**IDH3A Isocitrate dehydrogenase, Felis catus**

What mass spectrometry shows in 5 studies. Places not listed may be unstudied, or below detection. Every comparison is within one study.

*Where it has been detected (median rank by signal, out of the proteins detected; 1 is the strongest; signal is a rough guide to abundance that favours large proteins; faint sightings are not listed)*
  brain | #110 of 1300 (1 study)
  oocytes | #200 of 3200 (1 study)
  heart | #100 of 530 (1 study)
  renal medulla | #450 of 2400 (1 study)
  skeletal muscle | #490 of 2100 (1 study)
  renal cortex | #790 of 2600 (1 study)